Title: Protein abundance in untreated human HEK-293 cells (rows 1–278 of 9192)

Human embryonic kidney HEK-293 cells were grown in culture, given ethanol as a vehicle control, and harvested whole for label-free data-independent proteomics. They served as the baseline in a study of how iron overload triggers ferroptosis, an iron-dependent cell death driven by lipid peroxidation, and how oleic acid protects against it.

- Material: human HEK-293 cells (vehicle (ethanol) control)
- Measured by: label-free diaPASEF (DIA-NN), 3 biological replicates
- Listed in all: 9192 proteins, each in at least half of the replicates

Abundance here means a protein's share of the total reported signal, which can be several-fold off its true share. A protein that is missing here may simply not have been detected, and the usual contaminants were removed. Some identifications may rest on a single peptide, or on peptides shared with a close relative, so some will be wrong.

- H2AC4/H2AC11/H2AC7/…: 0.46%
- EEF1A1/EEF1A1P5: 0.42%
- RPS27A: 0.39%
- H2AC21: 0.39%
- MIF: 0.38%
- H4C1: 0.36%
- YWHAE: 0.35%
- HSPA1A/HSPA1B: 0.33%
- HNRNPK: 0.33%
- HSPE1: 0.31%
- HNRNPU: 0.31%
- PRDX6: 0.31%
- TUBA1C: 0.31%
- LDHB: 0.29%
- RPS3A: 0.29%
- MDH2: 0.29%
- PFN1: 0.28%
- RPS4X: 0.28%
- EEF2: 0.28%
- NME2: 0.26%
- TUBB4B: 0.26%
- RPS18: 0.25%
- CKB: 0.25%
- RPSA: 0.25%
- PPIA: 0.24%
- PKM: 0.23%
- LDHA: 0.22%
- ATP5F1B: 0.22%
- CLTC: 0.21%
- TPI1: 0.21%
- HNRNPA2B1: 0.21%
- SNRPE: 0.2%
- EZR: 0.2%
- RPL23: 0.2%
- VIM: 0.2%
- HNRNPR: 0.2%
- ALDOA: 0.19%
- TUBB: 0.19%
- RAN: 0.19%
- YWHAZ: 0.19%
- RPS20: 0.19%
- HSP90AA1: 0.18%
- ATP5F1A: 0.18%
- RPS12: 0.18%
- RPS3: 0.18%
- HSPA5: 0.18%
- RPL8: 0.18%
- ILF3: 0.18%
- HSPA1L: 0.17%
- ACTB: 0.17%
- PLS3: 0.17%
- H2BC11/H2BC17/H2BC3/…: 0.17%
- NPM1: 0.16%
- ARF1: 0.16%
- SLC25A3: 0.16%
- DDX17: 0.16%
- HSPA8: 0.16%
- SLC25A4: 0.16%
- PCBP2: 0.15%
- RPS7: 0.15%
- CCT3: 0.15%
- PRDX1: 0.15%
- RPS9: 0.15%
- HSP90AB1: 0.15%
- PHB1: 0.15%
- HNRNPA1: 0.15%
- EIF4A1: 0.15%
- RPL19: 0.15%
- EEF1G: 0.15%
- RPL15: 0.14%
- C1QBP: 0.14%
- PSIP1: 0.14%
- HNRNPA3: 0.14%
- TCP1: 0.14%
- PGAM1: 0.13%
- TRIM28: 0.13%
- GPI: 0.13%
- HNRNPL: 0.13%
- ENO1: 0.13%
- HNRNPM: 0.13%
- FUS: 0.13%
- EIF5A: 0.13%
- PRDX3: 0.13%
- TXN: 0.13%
- RPL5: 0.12%
- HNRNPC: 0.12%
- RPS11: 0.12%
- PRPF19: 0.12%
- RPL21: 0.12%
- RPL10: 0.12%
- CYCS: 0.12%
- RBBP7: 0.12%
- KHSRP: 0.12%
- HNRNPH1: 0.12%
- NCL: 0.12%
- ANP32A: 0.12%
- SNRPD3: 0.12%
- PDIA3: 0.12%
- DDX39B: 0.12%
- RPL7A: 0.12%
- RPLP0: 0.12%
- ANXA5: 0.12%
- PTMA: 0.11%
- RPL31: 0.11%
- SFPQ: 0.11%
- ANXA2: 0.11%
- PPP2R1A: 0.11%
- SNRPGP15/SNRPG: 0.11%
- HSPD1: 0.11%
- APEX2: 0.11%
- RPL13A: 0.11%
- PHB2: 0.11%
- RPL23A: 0.11%
- RPL12: 0.11%
- VDAC3: 0.11%
- PTBP1: 0.11%
- ARHGDIA: 0.11%
- CCT8: 0.11%
- PHGDH: 0.11%
- RPS14: 0.11%
- PPA1: 0.11%
- RPL4: 0.11%
- PCNA: 0.11%
- PARP1: 0.11%
- DHX9: 0.11%
- GAPDH: 0.11%
- RPS15A: 0.11%
- ANP32B: 0.11%
- RPL35: 0.11%
- GSTO1: 0.11%
- RPL10A: 0.1%
- PARK7: 0.1%
- RPS27: 0.1%
- H3-7: 0.1%
- PCMT1: 0.1%
- HSPA9: 0.1%
- UCHL1: 0.1%
- PEBP1: 0.1%
- SRSF4: 0.1%
- COX7A2: 0.1%
- RPS23: 0.1%
- CALR: 0.1%
- TUBA4A: 0.099%
- PCBP1: 0.099%
- UBA1: 0.099%
- RPL30: 0.099%
- PGK1: 0.099%
- TAGLN2: 0.098%
- HMGB1: 0.098%
- PSMC3: 0.098%
- HSP90B1: 0.097%
- CFL1: 0.097%
- ATP5MF: 0.096%
- CSE1L: 0.096%
- PA2G4: 0.096%
- H1-2: 0.095%
- SNRPB: 0.094%
- HNRNPD: 0.094%
- YBX3: 0.094%
- YBX1: 0.094%
- RPL3: 0.093%
- BANF1: 0.093%
- RPS13: 0.093%
- CCT2: 0.093%
- TKT: 0.093%
- SRSF2: 0.093%
- VDAC2: 0.093%
- RCC2: 0.092%
- EEF1D: 0.091%
- CANX: 0.091%
- XRCC6: 0.091%
- ABCB7: 0.091%
- HNRNPAB: 0.09%
- EIF1AX: 0.09%
- VDAC1: 0.089%
- RPS10: 0.088%
- TRAP1: 0.088%
- RBMX: 0.087%
- SET: 0.087%
- TARS1: 0.087%
- GSTP1: 0.086%
- PRKDC: 0.086%
- RANBP1: 0.086%
- PABPC1: 0.086%
- RPL11: 0.086%
- PAFAH1B2: 0.086%
- HMGB2: 0.085%
- PLEC: 0.085%
- RPS16: 0.085%
- VCP: 0.085%
- PRMT1: 0.085%
- DDX5: 0.085%
- RPL36: 0.084%
- MATR3: 0.084%
- SARS1: 0.084%
- CCT5: 0.084%
- NAP1L4: 0.083%
- ACTN4: 0.083%
- RUVBL1: 0.083%
- NAP1L1: 0.083%
- PDIA4: 0.083%
- ERH: 0.082%
- SUMO3: 0.082%
- PRKCSH: 0.081%
- H1-4: 0.081%
- RPS5: 0.08%
- GOT2: 0.08%
- PAICS: 0.08%
- RBM8A: 0.079%
- CAND1: 0.079%
- MCM3: 0.079%
- FSCN1: 0.079%
- KPNB1: 0.079%
- ABRACL: 0.078%
- PDLIM1: 0.078%
- FLNA: 0.078%
- RPS2: 0.078%
- STMN1: 0.078%
- MACROH2A1: 0.078%
- ALYREF: 0.077%
- FASN: 0.077%
- SRP9: 0.077%
- STIP1: 0.077%
- GDI2: 0.076%
- G3BP1: 0.076%
- FBL: 0.076%
- NONO: 0.076%
- CCT6A: 0.076%
- CCT7: 0.076%
- MTHFD1: 0.076%
- RPL14: 0.076%
- BASP1: 0.075%
- IARS1: 0.075%
- RPL13: 0.075%
- CS: 0.075%
- HINT1: 0.074%
- NDUFAB1: 0.074%
- AHCY: 0.074%
- GART: 0.074%
- LYN: 0.074%
- EWSR1: 0.074%
- TUBB2B: 0.074%
- FUBP1: 0.074%
- RPL6: 0.073%
- EIF3B: 0.073%
- IGF2BP1: 0.072%
- CDKN2A: 0.072%
- CSTB: 0.072%
- AKR1B1: 0.071%
- SNRNP70: 0.071%
- ACLY: 0.071%
- SRSF1: 0.071%
- RPS25: 0.071%
- RPL28: 0.071%
- SNU13: 0.071%
- MYH9: 0.071%
- RPL18A: 0.07%
- RPS19: 0.07%
- TMPO: 0.07%
- PTGES3: 0.069%
- XRCC5: 0.069%
- U2AF2: 0.069%
- SUB1: 0.069%
- DDX3X: 0.069%
- TUFM: 0.068%
- ATP5PB: 0.068%
- MCM5: 0.068%
- ILF2: 0.068%
- RPL26L1: 0.068%
- NACA: 0.067%
- HNRNPF: 0.067%
- ATP1A1: 0.067%
- PDIA6: 0.067%
- RCC1: 0.067%
- SHMT2: 0.067%
- THRAP3: 0.067%
- EIF1B: 0.066%
- SSRP1: 0.066%

Histones, translation elongation factors, ribosomal proteins, glycolytic enzymes, chaperones and cytoskeletal proteins fill the top of the list, as expected for a proliferating cell line. Creatine kinase B and vimentin rank high, in line with the partly neuronal, mesenchymal-like character of HEK-293 cells.